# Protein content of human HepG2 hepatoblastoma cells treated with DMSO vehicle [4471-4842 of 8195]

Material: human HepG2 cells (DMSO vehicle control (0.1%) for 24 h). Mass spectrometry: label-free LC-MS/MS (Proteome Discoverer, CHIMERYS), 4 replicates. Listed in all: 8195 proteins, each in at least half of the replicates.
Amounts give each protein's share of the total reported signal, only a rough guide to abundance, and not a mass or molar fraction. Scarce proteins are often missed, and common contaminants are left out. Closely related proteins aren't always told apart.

rank	symbol	accession	protein	abundance (ppm)
4471	ALG3	Q92685	Dol-P-Man:Man(5)GlcNAc(2)-PP-Dol alpha-1,3-mannosyltransferase	12
4472	DNAJB14	Q8TBM8	DnaJ homolog subfamily B member 14	12
4473	IMPA2	O14732	Inositol monophosphatase 2	12
4474	PDZD8	Q8NEN9	PDZ domain-containing protein 8	12
4475	CEP43	O95684	Centrosomal protein 43	12
4476	JMJD1C	Q15652	Probable JmjC domain-containing histone demethylation protein 2C	12
4477	RBP1	P09455	Retinol-binding protein 1	12
4478	COX18	Q8N8Q8	Cytochrome c oxidase assembly protein COX18, mitochondrial	12
4479	RBMXL1	Q96E39	RNA binding motif protein, X-linked-like-1	12
4480	ARHGAP29	Q52LW3	Rho GTPase-activating protein 29	12
4481	SFXN5	Q8TD22	Sideroflexin-5	12
4482	EVA1A	Q9H8M9	Protein eva-1 homolog A	12
4483	SLC35B1	P78383	Solute carrier family 35 member B1	12
4484	ACTR1B	P42025	Beta-centractin	12
4485	RAPGEF6	Q8TEU7	Rap guanine nucleotide exchange factor 6	12
4486	ZNHIT6	Q9NWK9	Box C/D snoRNA protein 1	12
4487	PTMS	P20962	Parathymosin	12
4488	PPM1H	Q9ULR3	Protein phosphatase 1H	12
4489	ATL3	Q6DD88	Atlastin-3	12
4490	RPLP1	P05386	Large ribosomal subunit protein P1	12
4491	ALKBH1	Q13686	Nucleic acid dioxygenase ALKBH1	12
4492	CHCHD5	Q9BSY4	Coiled-coil-helix-coiled-coil-helix domain-containing protein 5	12
4493	ABHD6	Q9BV23	Monoacylglycerol lipase ABHD6	12
4494	DTX3L	Q8TDB6	E3 ubiquitin-protein ligase DTX3L	12
4495	FAS	P25445	Tumor necrosis factor receptor superfamily member 6	12
4496	TSSC4	Q9Y5U2	U5 small nuclear ribonucleoprotein TSSC4	12
4497	STK11IP	Q8N1F8	Serine/threonine-protein kinase 11-interacting protein	12
4498	TMEM209	Q96SK2	Transmembrane protein 209	12
4499	PIR	O00625	Pirin	12
4500	SMAD4	Q13485	Mothers against decapentaplegic homolog 4	12
4501	CRYBG3	Q68DQ2	Very large A-kinase anchor protein	12
4502	MTNAP1	Q9BSJ5	Mitochondrial nucleoid-associated protein 1	12
4503	TRAPPC8	Q9Y2L5	Trafficking protein particle complex subunit 8	12
4504	NOL4L	Q96MY1	Nucleolar protein 4-like	12
4505	PPP1R18	Q6NYC8	Phostensin	12
4506	DNAJB6	O75190	DnaJ homolog subfamily B member 6	12
4507	RASSF4	Q9H2L5	Ras association domain-containing protein 4	12
4508	CHCHD4	Q8N4Q1	Mitochondrial intermembrane space import and assembly protein 40	12
4509	TTC7A	Q9ULT0	Tetratricopeptide repeat protein 7A	12
4510	MRRF	Q96E11	Ribosome-recycling factor, mitochondrial	12
4511	KANSL1	Q7Z3B3	KAT8 regulatory NSL complex subunit 1	12
4512	RAP2C	Q9Y3L5	Ras-related protein Rap-2c	12
4513	CCZ1B	P86790	Vacuolar fusion protein CCZ1 homolog B	12
4514	RABEP2	Q9H5N1	Rab GTPase-binding effector protein 2	12
4515	PPIC	P45877	Peptidyl-prolyl cis-trans isomerase C	12
4516	TTYH3	Q9C0H2	Protein tweety homolog 3	12
4517	NCBP2AS2	Q69YL0	Protein NCBP2AS2	12
4518	UIMC1	Q96RL1	BRCA1-A complex subunit RAP80	12
4519	HK1	P19367	Hexokinase-1	12
4520	THUMPD3	Q9BV44	tRNA (guanine(6)-N(2))-methyltransferase THUMP3	12
4521	PLCH1	Q4KWH8	1-phosphatidylinositol 4,5-bisphosphate phosphodiesterase eta-1	12
4522	DDR2	Q16832	Discoidin domain-containing receptor 2	12
4523	OPA3	Q9H6K4	Optic atrophy 3 protein	12
4524	PARG	Q86W56	Poly(ADP-ribose) glycohydrolase	12
4525	PUS7L	Q9H0K6	Pseudouridylate synthase PUS7L	12
4526	EIF2AK3	Q9NZJ5	Eukaryotic translation initiation factor 2-alpha kinase 3	12
4527	SHOC2	Q9UQ13	Leucine-rich repeat protein SHOC-2	12
4528	METTL9	Q9H1A3	Protein-L-histidine N-pros-methyltransferase	12
4529	CHMP7	Q8WUX9	Charged multivesicular body protein 7	12
4530	TBC1D17	Q9HA65	TBC1 domain family member 17	12
4531	BRD8	Q9H0E9	Bromodomain-containing protein 8	12
4532	DPYD	Q12882	Dihydropyrimidine dehydrogenase [NADP(+)]	12
4533	GSK3A	P49840	Glycogen synthase kinase-3 alpha	12
4534	NUDT9	Q9BW91	ADP-ribose pyrophosphatase, mitochondrial	12
4535	CYBC1	Q9BQA9	Cytochrome b-245 chaperone 1	12
4536	ACSM3	Q53FZ2	Acyl-coenzyme A synthetase ACSM3, mitochondrial	12
4537	KAT2A	Q92830	Histone acetyltransferase KAT2A	12
4538	CTIF	O43310	CBP80/20-dependent translation initiation factor	11
4539	PHF10	Q8WUB8	PHD finger protein 10	11
4540	DAXX	Q9UER7	Death domain-associated protein 6	11
4541	RAB33B	Q9H082	Ras-related protein Rab-33B	11
4542	ESCO2	Q56NI9	N-acetyltransferase ESCO2	11
4543	LRCH2	Q5VUJ6	Leucine-rich repeat and calponin homology domain-containing protein 2	11
4544	TLCD3A	Q8TBR7	TLC domain-containing protein 3A	11
4545	TP53RK	Q96S44	EKC/KEOPS complex subunit TP53RK	11
4546	BCL9L	Q86UU0	B-cell CLL/lymphoma 9-like protein	11
4547	CDC42BPA	Q5VT25	Serine/threonine-protein kinase MRCK alpha	11
4548	LGALS3	P17931	Galectin-3	11
4549	GLCE	O94923	D-glucuronyl C5-epimerase	11
4550	TIGAR	Q9NQ88	Fructose-2,6-bisphosphatase TIGAR	11
4551	STX12	Q86Y82	Syntaxin-12	11
4552	FBXL12	Q9NXK8	F-box/LRR-repeat protein 12	11
4553	LENG8	Q96PV6	Leukocyte receptor cluster member 8	11
4554	BRCA2	P51587	Breast cancer type 2 susceptibility protein	11
4555	RAB27B	O00194	Ras-related protein Rab-27B	11
4556	GRPEL2	Q8TAA5	GrpE protein homolog 2, mitochondrial	11
4557	BLM	P54132	RecQ-like DNA helicase BLM	11
4558	TPST1	O60507	Protein-tyrosine sulfotransferase 1	11
4559	SVIP	Q8NHG7	Small VCP/p97-interacting protein	11
4560	EI24	O14681	Etoposide-induced protein 2.4 homolog	11
4561	NISCH	Q9Y2I1	Nischarin	11
4562	SMIM20	Q8N5G0	Small integral membrane protein 20	11
4563	KHK	P50053	Ketohexokinase	11
4564	BCAR1	P56945	Breast cancer anti-estrogen resistance protein 1	11
4565	MFSD10	Q14728	Major facilitator superfamily domain-containing protein 10	11
4566	CPQ	Q9Y646	Carboxypeptidase Q	11
4567	RAB24	Q969Q5	Ras-related protein Rab-24	11
4568	MOCS3	O95396	Adenylyltransferase and sulfurtransferase MOCS3	11
4569	ZNF281	Q9Y2X9	Zinc finger protein 281	11
4570	CNRIP1	Q96F85	CB1 cannabinoid receptor-interacting protein 1	11
4571	TRIM32	Q13049	E3 ubiquitin-protein ligase TRIM32	11
4572	SPTY2D1	Q68D10	Protein SPT2 homolog	11
4573	HMGCR	P04035	3-hydroxy-3-methylglutaryl-coenzyme A reductase	11
4574	DPAGT1	Q9H3H5	UDP-N-acetylglucosamine--dolichyl-phosphate N-acetylglucosaminephosphotransferase	11
4575	UBR7	Q8N806	Putative E3 ubiquitin-protein ligase UBR7	11
4576	BLTP2	Q14667	Bridge-like lipid transfer protein family member 2	11
4577	ALAS1	P13196	5-aminolevulinate synthase, non-specific, mitochondrial	11
4578	RAD23A	P54725	UV excision repair protein RAD23 homolog A	11
4579	PACS1	Q6VY07	Phosphofurin acidic cluster sorting protein 1	11
4580	ATAD5	Q96QE3	ATPase family AAA domain-containing protein 5	11
4581	CEACAM1	P13688	Cell adhesion molecule CEACAM1	11
4582	HACD2	Q6Y1H2	Very-long-chain (3R)-3-hydroxyacyl-CoA dehydratase 2	11
4583	AKT1	P31749	RAC-alpha serine/threonine-protein kinase	11
4584	ZDHHC5	Q9C0B5	Palmitoyltransferase ZDHHC5	11
4585	VPS28	Q9UK41	Vacuolar protein sorting-associated protein 28 homolog	11
4586	ABI2	Q9NYB9	Abl interactor 2	11
4587	ERCC1	P07992	DNA excision repair protein ERCC-1	11
4588	TRAPPC6B	Q86SZ2	Trafficking protein particle complex subunit 6B	11
4589	EPN1	Q9Y6I3	Epsin-1	11
4590	ABI1	Q8IZP0	Abl interactor 1	11
4591	SYNRG	Q9UMZ2	Synergin gamma	11
4592	RBM33	Q96EV2	RNA-binding protein 33	11
4593	EFL1	Q7Z2Z2	Elongation factor-like GTPase 1	11
4594	AASDHPPT	Q9NRN7	L-aminoadipate-semialdehyde dehydrogenase-phosphopantetheinyl transferase	11
4595	B2M	P61769	Beta-2-microglobulin	11
4596	ALKBH6	Q3KRA9	Probable RNA/DNA demethylase ALKBH6	11
4597	RBPMS	Q93062	RNA-binding protein with multiple splicing	11
4598	PSME3IP1	Q9GZU8	PSME3-interacting protein	11
4599	SLC16A10	Q8TF71	Monocarboxylate transporter 10	11
4600	DSC2	Q02487	Desmocollin-2	11
4601	CDCA5	Q96FF9	Sororin	11
4602	POLB	P06746	DNA polymerase beta	11
4603	RAB11FIP5	Q9BXF6	Rab11 family-interacting protein 5	11
4604	NSL1	Q96IY1	Kinetochore-associated protein NSL1 homolog	11
4605	CBL	P22681	E3 ubiquitin-protein ligase CBL	11
4606	IMPA1	P29218	Inositol monophosphatase 1	11
4607	STBD1	O95210	Starch-binding domain-containing protein 1	11
4608	CHMP4A	Q9BY43	Charged multivesicular body protein 4a	11
4609	GPRC5C	Q9NQ84	G-protein coupled receptor family C group 5 member C	11
4610	PTP4A1	Q93096	Protein tyrosine phosphatase type IVA 1	11
4611	CALCOCO2	Q13137	Calcium-binding and coiled-coil domain-containing protein 2	11
4612	TTC17	Q96AE7	Tetratricopeptide repeat protein 17	11
4613	TNRC6A	Q8NDV7	Trinucleotide repeat-containing gene 6A protein	11
4614	FAM234A	Q9H0X4	Protein FAM234A	11
4615	YEATS2	Q9ULM3	YEATS domain-containing protein 2	11
4616	PAM16	Q9Y3D7	Mitochondrial import inner membrane translocase subunit TIM16	11
4617	GPX7	Q96SL4	Glutathione peroxidase 7	11
4618	ADARB1	P78563	Double-stranded RNA-specific editase 1	11
4619	SHCBP1	Q8NEM2	SHC SH2 domain-binding protein 1	11
4620	PRKAB1	Q9Y478	5'-AMP-activated protein kinase subunit beta-1	11
4621	UBAP2	Q5T6F2	Ubiquitin-associated protein 2	11
4622	RNF169	Q8NCN4	E3 ubiquitin-protein ligase RNF169	11
4623	ZMYND11	Q15326	Zinc finger MYND domain-containing protein 11	11
4624	BRD7	Q9NPI1	Bromodomain-containing protein 7	11
4625	TSEN34	Q9BSV6	tRNA-splicing endonuclease subunit Sen34	11
4626	RIPOR1	Q6ZS17	Rho family-interacting cell polarization regulator 1	11
4627	PCNX3	Q9H6A9	Pecanex-like protein 3	11
4628	FBXO3	Q9UK99	F-box only protein 3	11
4629	TIMP3	P35625	Metalloproteinase inhibitor 3	11
4630	PTPN6	P29350	Tyrosine-protein phosphatase non-receptor type 6	11
4631	CC2D1A	Q6P1N0	Coiled-coil and C2 domain-containing protein 1A	11
4632	HEATR6	Q6AI08	HEAT repeat-containing protein 6	11
4633	IAH1	Q2TAA2	Isoamyl acetate-hydrolyzing esterase 1 homolog	11
4634	TSPYL1	Q9H0U9	Testis-specific Y-encoded-like protein 1	11
4635	PRTG	Q2VWP7	Protogenin	11
4636	MTCL2	O94964	Microtubule cross-linking factor 2	11
4637	TRIO	O75962	Triple functional domain protein	11
4638	ALG6	Q9Y672	Dolichyl pyrophosphate Man9GlcNAc2 alpha-1,3-glucosyltransferase	11
4639	CA13	Q8N1Q1	Carbonic anhydrase 13	11
4640	Q6ZSR9	Q6ZSR9	Uncharacterized protein FLJ45252	11
4641	SELENOT	P62341	Thioredoxin reductase-like selenoprotein T	11
4642	METTL14	Q9HCE5	N(6)-adenosine-methyltransferase non-catalytic subunit METTL14	11
4643	GSTA1	P08263	Glutathione S-transferase A1	11
4644	PIH1D1	Q9NWS0	PIH1 domain-containing protein 1	11
4645	LZTFL1	Q9NQ48	Leucine zipper transcription factor-like protein 1	11
4646	COMTD1	Q86VU5	Catechol O-methyltransferase domain-containing protein 1	11
4647	PCSK9	Q8NBP7	Proprotein convertase subtilisin/kexin type 9	11
4648	TAOK2	Q9UL54	Serine/threonine-protein kinase TAO2	11
4649	SPG21	Q9NZD8	Maspardin	11
4650	GPX4	P36969	Phospholipid hydroperoxide glutathione peroxidase GPX4	11
4651	BECN1	Q14457	Beclin-1	11
4652	ISCA1	Q9BUE6	Iron-sulfur cluster assembly 1 homolog, mitochondrial	11
4653	STAT2	P52630	Signal transducer and activator of transcription 2	11
4654	OXR1	Q8N573	Oxidation resistance protein 1	11
4655	ZNF292	O60281	Zinc finger protein 292	11
4656	GGA3	Q9NZ52	ADP-ribosylation factor-binding protein GGA3	11
4657	COMMD4	Q9H0A8	COMM domain-containing protein 4	11
4658	ETNK1	Q9HBU6	Ethanolamine kinase 1	11
4659	TRPV2	Q9Y5S1	Transient receptor potential cation channel subfamily V member 2	11
4660	SH3BP5L	Q7L8J4	SH3 domain-binding protein 5-like	11
4661	DCUN1D3	Q8IWE4	DCN1-like protein 3	11
4662	HIP1	O00291	Huntingtin-interacting protein 1	11
4663	MRGBP	Q9NV56	MRG/MORF4L-binding protein	11
4664	SLC25A40	Q8TBP6	Mitochondrial glutathione transporter SLC25A40	11
4665	TRAPPC2L	Q9UL33	Trafficking protein particle complex subunit 2-like protein	11
4666	CCNT2	O60583	Cyclin-T2	11
4667	NOCT	Q9UK39	Nocturnin	10
4668	EPM2AIP1	Q7L775	EPM2A-interacting protein 1	10
4669	TTF1	Q15361	Transcription termination factor 1	10
4670	ATG7	O95352	Ubiquitin-like modifier-activating enzyme ATG7	10
4671	KRAS	P01116	GTPase KRas	10
4672	BPIFB2	Q8N4F0	BPI fold-containing family B member 2	10
4673	FUOM	A2VDF0	Fucose mutarotase	10
4674	METTL13	Q8N6R0	eEF1A lysine and N-terminal methyltransferase	10
4675	HSD11B2	P80365	11-beta-hydroxysteroid dehydrogenase type 2	10
4676	PFKM	P08237	ATP-dependent 6-phosphofructokinase, muscle type	10
4677	MT-ND1	P03886	NADH-ubiquinone oxidoreductase chain 1	10
4678	RFX1	P22670	MHC class II regulatory factor RFX1	10
4679	CAMLG	P49069	Guided entry of tail-anchored proteins factor CAMLG	10
4680	GLRX	P35754	Glutaredoxin-1	10
4681	TUT1	Q9H6E5	Speckle targeted PIP5K1A-regulated poly(A) polymerase	10
4682	ARVCF	O00192	Splicing regulator ARVCF	10
4683	PARL	Q9H300	Presenilin-associated rhomboid-like protein, mitochondrial	10
4684	STEEP1	Q9H5V9	STING ER exit protein	10
4685	CERS6	Q6ZMG9	Ceramide synthase 6	10
4686	INPP1	P49441	Inositol polyphosphate 1-phosphatase	10
4687	ZNF644	Q9H582	Zinc finger protein 644	10
4688	DHPS	P49366	Deoxyhypusine synthase	10
4689	SMIM26	A0A096LP01	Small integral membrane protein 26	10
4690	RABGAP1L	Q5R372	Rab GTPase-activating protein 1-like	10
4691	SERINC1	Q9NRX5	Serine incorporator 1	10
4692	NIPA1	Q7RTP0	Magnesium transporter NIPA1	10
4693	CEBPB	P17676	CCAAT/enhancer-binding protein beta	10
4694	PEDS1	A5PLL7	Plasmanylethanolamine desaturase 1	10
4695	TTC28	Q96AY4	Tetratricopeptide repeat protein 28	10
4696	PINX1	Q96BK5	PIN2/TERF1-interacting telomerase inhibitor 1	10
4697	PIGW	Q7Z7B1	Glucosaminyl-phosphatidylinositol-acyltransferase PIGW	10
4698	AKT2	P31751	RAC-beta serine/threonine-protein kinase	10
4699	ARFIP2	P53365	Arfaptin-2	10
4700	PPIP5K2	O43314	Inositol hexakisphosphate and diphosphoinositol-pentakisphosphate kinase 2	10
4701	TTC5	Q8N0Z6	Tetratricopeptide repeat protein 5	10
4702	IFT25	Q9Y547	Intraflagellar transport protein 25 homolog	10
4703	PUDP	Q08623	Pseudouridine-5'-phosphatase	10
4704	RAB8B	Q92930	Ras-related protein Rab-8B	10
4705	GET1	O00258	Guided entry of tail-anchored proteins factor 1	10
4706	ASPM	Q8IZT6	Abnormal spindle-like microcephaly-associated protein	10
4707	GLYCTK	Q8IVS8	Glycerate kinase	10
4708	EYA3	Q99504	Protein phosphatase EYA3	10
4709	COMMD1	Q8N668	COMM domain-containing protein 1	10
4710	NME3	Q13232	Nucleoside diphosphate kinase 3	10
4711	CUTC	Q9NTM9	Copper homeostasis protein cutC homolog	10
4712	TUT4	Q5TAX3	Terminal uridylyltransferase 4	10
4713	AFTPH	Q6ULP2	Aftiphilin	10
4714	PSEN1	P49768	Presenilin-1	10
4715	ITFG1	Q8TB96	T-cell immunomodulatory protein	10
4716	DUS2	Q9NX74	tRNA-dihydrouridine(20) synthase [NAD(P)+]-like	10
4717	GEMIN6	Q8WXD5	Gem-associated protein 6	10
4718	CERS4	Q9HA82	Ceramide synthase 4	10
4719	METTL5	Q9NRN9	rRNA N(6)-adenosine-methyltransferase METTL5	10
4720	BET1L	Q9NYM9	BET1-like protein	10
4721	ARHGEF12	Q9NZN5	Rho guanine nucleotide exchange factor 12	10
4722	SESTD1	Q86VW0	SEC14 domain and spectrin repeat-containing protein 1	10
4723	GHITM	Q9H3K2	Growth hormone-inducible transmembrane protein	10
4724	ERCC5	P28715	DNA excision repair protein ERCC-5	10
4725	MED27	Q6P2C8	Mediator of RNA polymerase II transcription subunit 27	10
4726	GSDMD	P57764	Gasdermin-D	10
4727	CAMK2G	Q13555	Calcium/calmodulin-dependent protein kinase type II subunit gamma	10
4728	SUMF1	Q8NBK3	Formylglycine-generating enzyme	10
4729	LAMTOR2	Q9Y2Q5	Ragulator complex protein LAMTOR2	10
4730	ANKMY2	Q8IV38	Ankyrin repeat and MYND domain-containing protein 2	10
4731	CMIP	Q8IY22	C-Maf-inducing protein	10
4732	ARHGEF11	O15085	Rho guanine nucleotide exchange factor 11	10
4733	SEMA7A	O75326	Semaphorin-7A	10
4734	SLC47A1	Q96FL8	Multidrug and toxin extrusion protein 1	10
4735	SIRT1	Q96EB6	NAD-dependent protein deacetylase sirtuin-1	10
4736	RAB11FIP4	Q86YS3	Rab11 family-interacting protein 4	10
4737	GATC	O43716	Glutamyl-tRNA(Gln) amidotransferase subunit C, mitochondrial	9.9
4738	EEF1A2	Q05639	Elongation factor 1-alpha 2	9.9
4739	WWTR1	Q9GZV5	WW domain-containing transcription regulator protein 1	9.9
4740	NUDT3	O95989	Diphosphoinositol polyphosphate phosphohydrolase 1	9.9
4741	C2CD2	Q9Y426	C2 domain-containing protein 2	9.9
4742	SULF2	Q8IWU5	Extracellular sulfatase Sulf-2	9.9
4743	SH3GLB2	Q9NR46	Endophilin-B2	9.9
4744	WFIKKN1	Q96NZ8	WAP, Kazal, immunoglobulin, Kunitz and NTR domain-containing protein 1	9.9
4745	PCBP3	P57721	Poly(rC)-binding protein 3	9.9
4746	MGMT	P16455	Methylated-DNA--protein-cysteine methyltransferase	9.9
4747	FCHO2	Q0JRZ9	F-BAR domain only protein 2	9.9
4748	DMAC2	Q9NW81	Distal membrane-arm assembly complex protein 2	9.9
4749	NQO2	P16083	Ribosyldihydronicotinamide dehydrogenase [quinone]	9.9
4750	NDRG2	Q9UN36	Protein NDRG2	9.9
4751	PLEKHG3	A1L390	Pleckstrin homology domain-containing family G member 3	9.9
4752	VPS25	Q9BRG1	Vacuolar protein-sorting-associated protein 25	9.9
4753	PPP1R12C	Q9BZL4	Protein phosphatase 1 regulatory subunit 12C	9.8
4754	GOSR2	O14653	Golgi SNAP receptor complex member 2	9.8
4755	DLG5	Q8TDM6	Disks large homolog 5	9.8
4756	B3GLCT	Q6Y288	Beta-1,3-glucosyltransferase	9.8
4757	MICAL3	Q7RTP6	[F-actin]-monooxygenase MICAL3	9.8
4758	SHC1	P29353	SHC-transforming protein 1	9.8
4759	TRPC4AP	Q8TEL6	Short transient receptor potential channel 4-associated protein	9.8
4760	SLC43A1	O75387	Large neutral amino acids transporter small subunit 3	9.8
4761	MUL1	Q969V5	Mitochondrial ubiquitin ligase activator of NFKB 1	9.8
4762	UNC119B	A6NIH7	Protein unc-119 homolog B	9.8
4763	PIN4	Q9Y237	Peptidyl-prolyl cis-trans isomerase NIMA-interacting 4	9.8
4764	MIER1	Q8N108	Mesoderm induction early response protein 1	9.8
4765	RAB43	Q86YS6	Ras-related protein Rab-43	9.8
4766	TWNK	Q96RR1	Twinkle mtDNA helicase	9.8
4767	ENPP3	O14638	Ectonucleotide pyrophosphatase/phosphodiesterase family member 3	9.8
4768	PELO	Q9BRX2	Protein pelota homolog	9.7
4769	CORO1A	P31146	Coronin-1A	9.7
4770	RNF114	Q9Y508	E3 ubiquitin-protein ligase RNF114	9.7
4771	BAK1	Q16611	Bcl-2 homologous antagonist/killer	9.7
4772	QSOX1	O00391	Sulfhydryl oxidase 1	9.7
4773	DENND4C	Q5VZ89	DENN domain-containing protein 4C	9.7
4774	RNF2	Q99496	E3 ubiquitin-protein ligase RING2	9.7
4775	ATP6V0A2	Q9Y487	V-type proton ATPase 116 kDa subunit a 2	9.7
4776	VPS35L	Q7Z3J2	VPS35 endosomal protein-sorting factor-like	9.7
4777	TAF7	Q15545	Transcription initiation factor TFIID subunit 7	9.7
4778	PSMD9	O00233	26S proteasome non-ATPase regulatory subunit 9	9.7
4779	KHNYN	O15037	Protein KHNYN	9.7
4780	POLD3	Q15054	DNA polymerase delta subunit 3	9.7
4781	PPM1F	P49593	Protein phosphatase 1F	9.7
4782	ERCC4	Q92889	DNA repair endonuclease XPF	9.6
4783	CHP1	Q99653	Calcineurin B homologous protein 1	9.6
4784	GDF15	Q99988	Growth/differentiation factor 15	9.6
4785	SNX7	Q9UNH6	Sorting nexin-7	9.6
4786	MIOS	Q9NXC5	GATOR2 complex protein MIOS	9.6
4787	SPART	Q8N0X7	Spartin	9.6
4788	IFIT5	Q13325	Interferon-induced protein with tetratricopeptide repeats 5	9.6
4789	FGD4	Q96M96	FYVE, RhoGEF and PH domain-containing protein 4	9.6
4790	UPF3B	Q9BZI7	Regulator of nonsense transcripts 3B	9.6
4791	MOCOS	Q96EN8	Molybdenum cofactor sulfurase	9.6
4792	ANK2	Q01484	Ankyrin-2	9.6
4793	ASRGL1	Q7L266	Isoaspartyl peptidase/L-asparaginase	9.6
4794	DCP1B	Q8IZD4	mRNA-decapping enzyme 1B	9.6
4795	KAT6A	Q92794	Histone acetyltransferase KAT6A	9.6
4796	GASK1B	Q6UWH4	Golgi-associated kinase 1B	9.5
4797	YAP1	P46937	Transcriptional coactivator YAP1	9.5
4798	LPGAT1	Q92604	Acyl-CoA:lysophosphatidylglycerol acyltransferase 1	9.5
4799	AURKB	Q96GD4	Aurora kinase B	9.5
4800	ASXL2	Q76L83	Putative Polycomb group protein ASXL2	9.5
4801	EXOG	Q9Y2C4	Nuclease EXOG, mitochondrial	9.5
4802	CACTIN	Q8WUQ7	Splicing factor Cactin	9.5
4803	SLC39A11	Q8N1S5	Zinc transporter ZIP11	9.5
4804	GNAZ	P19086	Guanine nucleotide-binding protein G(z) subunit alpha	9.5
4805	NAV2	Q8IVL1	Neuron navigator 2	9.5
4806	RIOK2	Q9BVS4	Serine/threonine-protein kinase RIO2	9.5
4807	GSTM2	P28161	Glutathione S-transferase Mu 2	9.5
4808	TRAPPC12	Q8WVT3	Trafficking protein particle complex subunit 12	9.5
4809	NECTIN3	Q9NQS3	Nectin-3	9.4
4810	CETN2	P41208	Centrin-2	9.4
4811	RSBN1	Q5VWQ0	Lysine-specific demethylase 9	9.4
4812	MTRF1	O75570	Peptide chain release factor 1, mitochondrial	9.4
4813	NCOR2	Q9Y618	Nuclear receptor corepressor 2	9.4
4814	HGH1	Q9BTY7	Protein HGH1 homolog	9.4
4815	TMEM126B	Q8IUX1	Complex I assembly factor TMEM126B, mitochondrial	9.4
4816	GINS3	Q9BRX5	DNA replication complex GINS protein PSF3	9.4
4817	SLAIN2	Q9P270	SLAIN motif-containing protein 2	9.4
4818	RPS6KC1	Q96S38	Ribosomal protein S6 kinase delta-1	9.4
4819	VEZT	Q9HBM0	Vezatin	9.4
4820	MAGED1	Q9Y5V3	Melanoma-associated antigen D1	9.4
4821	INPP5F	Q9Y2H2	Phosphatidylinositide phosphatase SAC2	9.4
4822	PTOV1	Q86YD1	Prostate tumor-overexpressed gene 1 protein	9.4
4823	CAPN2	P17655	Calpain-2 catalytic subunit	9.4
4824	SMG5	Q9UPR3	Nonsense-mediated mRNA decay factor SMG5	9.3
4825	SNAP29	O95721	Synaptosomal-associated protein 29	9.3
4826	GNPDA2	Q8TDQ7	Glucosamine-6-phosphate deaminase 2	9.3
4827	ANKRD52	Q8NB46	Serine/threonine-protein phosphatase 6 regulatory ankyrin repeat subunit C	9.3
4828	PEX16	Q9Y5Y5	Peroxisomal membrane protein PEX16	9.3
4829	PROC	P04070	Vitamin K-dependent protein C	9.3
4830	THG1L	Q9NWX6	Probable tRNA(His) guanylyltransferase	9.3
4831	DCBLD2	Q96PD2	Discoidin, CUB and LCCL domain-containing protein 2	9.3
4832	MRM3	Q9HC36	rRNA methyltransferase 3, mitochondrial	9.3
4833	NACA2	Q9H009	Nascent polypeptide-associated complex subunit alpha-2	9.3
4834	SH2D4A	Q9H788	SH2 domain-containing protein 4A	9.3
4835	PFDN4	Q9NQP4	Prefoldin subunit 4	9.3
4836	RBMS1	P29558	RNA-binding motif, single-stranded-interacting protein 1	9.3
4837	C2orf69	Q8N8R5	Mitochondrial protein C2orf69	9.3
4838	IRF2BPL	Q9H1B7	Probable E3 ubiquitin-protein ligase IRF2BPL	9.3
4839	RAB42	Q8N4Z0	Ras-related protein Rab-42	9.2
4840	CCPG1	Q9ULG6	Cell cycle progression protein 1	9.2
4841	SOAT2	O75908	Sterol O-acyltransferase 2	9.2
4842	RMDN2	Q96LZ7	Regulator of microtubule dynamics protein 2	9.2